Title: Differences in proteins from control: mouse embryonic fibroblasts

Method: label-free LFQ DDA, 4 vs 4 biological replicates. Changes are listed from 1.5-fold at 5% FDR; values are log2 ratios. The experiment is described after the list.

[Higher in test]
gene_name	description	log2_ratio	consistent_replicates
Alkbh7	Alpha-ketoglutarate-dependent dioxygenase alkB homolog 7, mitochondrial	+1.5	4/4
Mrps30	Large ribosomal subunit protein mL65	+1.2	4/4
Fn1	Fibronectin	+1.1	4/4
Mrpl38	Large ribosomal subunit protein mL38	+1.1	4/4
Col18a1	Collagen alpha-1(XVIII) chain	+1.1	4/4
Cd44	CD44 antigen	+1.0	4/4
Col5a2	Collagen alpha-2(V) chain	+0.9	4/4
Col5a1	Collagen alpha-1(V) chain	+0.9	4/4
Lias	Lipoyl synthase, mitochondrial	+0.9	3/3
Tagln	Transgelin	+0.9	4/4
Ecm1	Extracellular matrix protein 1	+0.9	4/4
Cnn1	Calponin-1	+0.8	4/4
Dnaja3	DnaJ homolog subfamily A member 3, mitochondrial	+0.8	4/4
Myl9	Myosin regulatory light polypeptide 9	+0.8	4/4
Isg15	Ubiquitin-like protein ISG15	+0.8	4/4
Hmga2	High mobility group protein HMGI-C	+0.8	4/4
Mrpl1	Large ribosomal subunit protein uL1m	+0.7	4/4
Mrpl15	Large ribosomal subunit protein uL15m	+0.7	4/4
Cspg4	Chondroitin sulfate proteoglycan 4	+0.7	4/4
Isca1	Iron-sulfur cluster assembly 1 homolog, mitochondrial	+0.6	4/4
Fdx1	Adrenodoxin, mitochondrial	+0.6	4/4
Mrpl18	Large ribosomal subunit protein uL18m	+0.6	4/4
Hspg2	Basement membrane-specific heparan sulfate proteoglycan core protein	+0.6	4/4
Csrp1	Cysteine and glycine-rich protein 1	+0.6	4/4
Ndufv1	NADH dehydrogenase [ubiquinone] flavoprotein 1, mitochondrial	+0.6	4/4
Bst2	Bone marrow stromal antigen 2	+0.6	4/4

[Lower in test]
gene_name	protein	log2_ratio	consistent_replicates
Thbs1	Thrombospondin-1	-2.3	4/4
Fdft1	Squalene synthase	-1.9	3/3
Crabp1	Cellular retinoic acid-binding protein 1	-1.8	4/4
Aplp2	Amyloid beta precursor like protein 2	-1.6	4/4
App	Amyloid-beta precursor protein	-1.6	4/4
Lig3	DNA ligase 3	-1.6	4/4
Sqle	Squalene monooxygenase	-1.3	3/3
Aldoc	Fructose-bisphosphate aldolase C	-1.2	4/4
H1-1	Histone H1.1	-1.2	4/4
Itm2b	Integral membrane protein 2B	-1.2	4/4
Tmem59	Transmembrane protein 59	-1.1	4/4
H1-0	Histone H1.0	-1.1	4/4
H1-5	Histone H1.5	-1.1	4/4
Fth1	Ferritin heavy chain	-1.0	4/4
H1-2	Histone H1.2	-1.0	4/4
Gstm2	Glutathione S-transferase Mu 2	-1.0	4/4
Hmgcs1	Hydroxymethylglutaryl-CoA synthase, cytoplasmic	-0.9	4/4
Zbtb11	Zinc finger and BTB domain-containing protein 11	-0.9	4/4
Nsdhl	Sterol-4-alpha-carboxylate 3-dehydrogenase, decarboxylating	-0.9	4/4
Stard4	StAR-related lipid transfer protein 4	-0.9	4/4
Cyp51a1	Lanosterol 14-alpha demethylase	-0.8	4/4
Mvk	Mevalonate kinase	-0.8	4/4
Idi1	Isopentenyl-diphosphate Delta-isomerase 1	-0.8	4/4
H1-4	Histone H1.4	-0.8	4/4
Scd2/Scd1/Scd3	Stearoyl-CoA desaturase 2	-0.8	4/4
Decr2	Peroxisomal 2,4-dienoyl-CoA reductase [(3E)-enoyl-CoA-producing]	-0.8	4/4
Idh1	Isocitrate dehydrogenase [NADP] cytoplasmic	-0.8	4/4
Fdps	Farnesyl pyrophosphate synthase	-0.8	4/4
Ldlr	Low-density lipoprotein receptor	-0.8	4/4
Lss	Lanosterol synthase	-0.8	4/4
Pmvk	Phosphomevalonate kinase	-0.7	4/4
H1f10	H1 histone family, member X	-0.7	4/4
Il6st	Interleukin-6 receptor subunit beta	-0.7	4/4
Mvd	Diphosphomevalonate decarboxylase	-0.7	4/4
Mfge8	Lactadherin	-0.6	4/4
Slc16a1	Monocarboxylate transporter 1	-0.6	4/4
Slc1a5	Neutral amino acid transporter B(0)	-0.6	4/4
Mthfd1l	Monofunctional C1-tetrahydrofolate synthase, mitochondrial	-0.6	4/4
Nqo1	NAD(P)H dehydrogenase [quinone] 1	-0.6	4/4
Hmox1	Heme oxygenase 1	-0.6	4/4
Fabp3	Fatty acid-binding protein, heart	-0.6	4/4
Acat2	Acetyl-CoA acetyltransferase, cytosolic	-0.6	4/4
Tuba4a	Tubulin alpha-4A chain	-0.6	4/4

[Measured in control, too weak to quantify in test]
symbol	name	replicates_detected
Clpp	ATP-dependent Clp protease proteolytic subunit, mitochondrial	4/4

The two groups: CLPP siRNA vs non-targeting control siRNA. Mouse embryonic fibroblasts were treated for 96 hours with siRNA against CLPP or with a non-targeting control siRNA, and both were then given vehicle for 48 hours. CLPP is the proteolytic core of the ClpXP protease in the mitochondrial matrix, which degrades misfolded and regulatory matrix proteins.

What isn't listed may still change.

CLPP itself was not detected after knockdown. Several mitochondrial ribosomal subunits and matrix proteins such as Alkbh7, lipoyl synthase, adrenodoxin, Isca1 and Dnaja3 rise, consistent with reduced turnover by ClpXP. Enzymes of sterol synthesis (Fdft1, Sqle, Hmgcs1, Cyp51a1, Mvk, Idi1, Fdps, Mvd) and Ldlr fall together with linker histone H1 variants; these may reflect a general response to mitochondrial dysfunction, and siRNA off-target effects cannot be excluded.